# PHO88 (Pho88p) in Candida albicans

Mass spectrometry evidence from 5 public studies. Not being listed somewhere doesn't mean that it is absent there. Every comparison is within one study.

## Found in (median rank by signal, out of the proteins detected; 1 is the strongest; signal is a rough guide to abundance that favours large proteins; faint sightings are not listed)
  cultured cells | rank 540 of 3600 (3 studies, 380 to 660)
  bone marrow-derived macrophages (Mus musculus with Candida albicans) | rank 2100 of 9300 (1 study)

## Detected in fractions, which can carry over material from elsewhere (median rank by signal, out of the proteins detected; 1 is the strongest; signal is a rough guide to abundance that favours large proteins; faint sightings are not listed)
  cultured cells, mitochondria | rank 200 of 2000 (1 study)